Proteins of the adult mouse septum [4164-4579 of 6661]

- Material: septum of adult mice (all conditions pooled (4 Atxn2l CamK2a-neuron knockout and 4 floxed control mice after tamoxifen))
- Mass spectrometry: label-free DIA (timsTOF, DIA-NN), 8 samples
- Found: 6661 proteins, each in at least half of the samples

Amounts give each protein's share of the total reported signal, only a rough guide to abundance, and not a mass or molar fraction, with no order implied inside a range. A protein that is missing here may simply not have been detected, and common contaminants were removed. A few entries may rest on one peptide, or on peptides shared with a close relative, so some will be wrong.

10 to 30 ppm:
symbol	name	organism
AACS		
ABCC8		
ABCG2		
ABL1		
ABTB3		
ACBD6		
ACHE		
ADAR		
ADCK1		
ADGRL2		
AFM		
AGRP		
AKAP5		
AKAP8L		
AKTIP		
ALDH1A2		
ALDH3B1		
AMFR		
AMOTL1		
ANKRD17		
ANKRD44		
ANO10		
APIP		
ARFRP1		
ARHGAP25		
ARHGAP31		
ARHGEF4		
ARMC6		
ARMH3		
ARRB2		
ARSB		
ASH2L		
ATG12		
ATP11C		
ATXN7L3B		
AVP		
B4GAT1		Drosophila persimilis
BAG1		
BAZ1B		
BCAR1		
BCKDK		
BLTP3B		
BNIP1		
BPTF		
BRD3		
BRD4		
BRIX1		
BTBD8		
BZW2		
C17orf75		
C2orf72		
CACHD1		
CAPN7		
CASKIN2		
CBL		
CBLB		
CCDC28A		
CCDC51		
CDC40		
CFAP52		
CFI		
CHAT		
CHRM3		
CLCN2		
CLEC16A		
CLSTN2		
CMC2		
CMTR1		
CNNM2		
CNOT10		
CNOT2		
CNOT7		
COCH		
COL1A1		
COL6A3		
COMMD1		
COMMD2		
CPNE9		
CRHBP		
CSMD3		
CSTF1		
CTCF		
CTDP1		
CWC15		
CWC27		
CWF19L1		
CYSTM1		
DAB1		
DAB2		
DAP3		
DAPK1		
DCDC2		
DCX		
DDA1		
DENND5A		
DHX29		
DIAPH2		
DNAJB5		
DNAJC10		
DOCK5		
DOK6		
DPP9		
DTNB		
DUSP28		
EBNA1BP2		
ECHS1		
EEPD1		
EFHD1		
EIF4E2		
ELAVL4		
ELP1		
EPHB3		
ERLIN1		
FADS1		
FADS2		
FAF2		
FAH		
Fam110b	Protein FAM110B	Sylvia atricapilla
Fam117b	F117B protein	Callaeas wilsoni
FAM184A	Family with sequence similarity 184 member Ab	Gadus morhua
FAM20B		
FAM210A	Family with sequence similarity 210 member A	Pelodiscus sinensis
FAM219A	Protein FAM219A isoform X2	Astyanax mexicanus
FAR1		
FAT1		
FBXL20		
FBXO42		
FCSK		
FGFR1		
FKBP5		
FOLH1		
FRMPD4		
FRY		
FYCO1		
GAA		
GABRB1		
GALNT13		
GAREM1		
GCH1		
GCSH		
GGA2		
GNPNAT1		
GPAA1		
GPALPP1		
GPAM		
GPT2		
GPX5		
GRB10		
GRID1		
GRID2		
GRID2IP		
GRK3		
GTF2B		
GUCY1A1		
H1-10		
HAX1		
HDAC4		
HDDC3		
HMBS		
HNRNPA1		
HS6ST2		
HSPB8		
HSPBP1		
IAH1		
IDS		
IGKV4-1		
IGSF11		
IKBKB		
IL1RAP		
IPO4		
IREB2		
IRF2BP2		
IRS2		
ISY1		
ITGA7		
ITGB2		
ITIH1		
ITIH5		
JAGN1		
KBTBD3		
KCNB1		
KCNH7		
KCTD2		
KCTD8		
KHDRBS2		
KLC4		
KRR1		
KYAT3		
LARP6		
LGMN		
LIMA1		
LMBRD2		
LMTK3		
LNPEP		
LRCH1		
LRFN5		
LRP1B		
LRRFIP1		
LSM14B		
LUZP2		
LZTS3		
MAGED2		
MAOA		
MAP4K2		
MAPK8		
MAPK8IP2		
MBNL2		
MCF2L		
MED20		
MED21		
METTL3		
MFN1		
MFSD6		
MIB1		
MID2		
MIOS		
MMAA		
MOGS		
MORF4L2		
MRI1		
MRPL11		
MRPL22		
MRPL49		
MRPS21		
MRPS22		
MRPS31		
MRTO4		
MTSS1		
MUL1		
MYL6B		
MYO1B		
N4BP1		
NAA38		
NABP2		
NACC1		
NCBP3		
NECTIN3		
NEMF		
NETO2		
NFIA		
NFIB		
NIPSNAP3A		
NOP2		
NOS1AP		
NOS3		
NRF1		
NSMF		
NUBPL		
NUDT15		
NXPH1		
OTULIN		
PAPSS2		
PARN		
PARVB		
PCDH17		
PCDHGC3		
PCDHGC5		
PCNP		
PCYT1B		
PDE12		
PDRG1		
PELP1		
PEX19		
PHOSPHO1		
PIGG		
PLCD3		
PLD5		
PLEKHA2		
PLEKHA7		
PLIN3		
POP7		
PPFIA1		
PPP1R16B		
PRCC		
PREX2		
PRKAB1		
PRKACA		
PRPF38A		
PRPH		
PRRC1		
PRUNE1		
PSD2		
PSMD10		
PTCD3		
PTPDC1		
PTPRE		
PUS7		
R3HDM2		
RAB1B		
RAB9B		
RABEP2		
RANBP6		
RARS2		
RASGEF1A		
RB1CC1		
RBM47		
RBM4B		
RCBTB1		
RETREG1		
RIN1		
RNF128		
RNF25		
RPF2		
RPL37		
RSPRY1		
RSRC1		
RYR3		
SARDH		
SBNO1		
SCAF8		
SEC11A		
SEC16A		
SEC24B		
SEPHS2		
SERAC1		
SEZ6L2		
SH3RF1		
SIKE1		
SIN3A		
SKIC3		
SLAIN2		
SLC15A2		
SLC25A36		
SLC38A3		
SLC4A5		
SLC6A11		
SLC9A7		
SLITRK1		
SMDT1		
SNAP23		
SNX10		
SOS1		
SPCS1		
SPIN1		
SPOCK3		
SPTA1		
SRPK1		
SSU72		
STAT5B		
STAU2		
STK11		
STK32C		
SUGCT		
SUMO1		
SUPT4H1		
SV2C		
SYNGR1		
SYNJ2		
TAOK3		
TARS3		
TBL1X		
TBL1XR1		
TBL2		
TDRD3		
TDRD7		
TENM3		
TEX10		
TFE3		
TGFB1I1		
THNSL2		
THOC1		
THOC2		
THSD4		
TMCC3		
TMEM201	Transmembrane protein 201 isoform X1	Panthera pardus
TMF1		
TNS3		
TOMM40		
TOMM40L		
TOP2A		
TOR1A		
TRAPPC14		
TRIM23		
TRIM67		
TRMT6		
TRMT61A		
TRMU		
TRPV4		
TRRAP		
TSC2		
TSPAN7		
TTC26		
TTC9C		
TTYH3		
TUT7		
UAP1L1		
UBAP2		
UBE3B		
UBR2		
UBR3		
UNC119		
UNC45A		
USE1		
USP13		
USP22		
USP31		
USP48		
UTP14A		
VANGL1		
VCAM1		
VEZF1		
VKORC1		
VPS9D1		
WAC		
WASHC5		
WDR12		
WDR33		
WDR35		
WDR59		
YTHDC1		
ZBTB7A		
ZFYVE9		
ZMAT2		
ZMAT4		
ZMYM2		
ZSWIM8		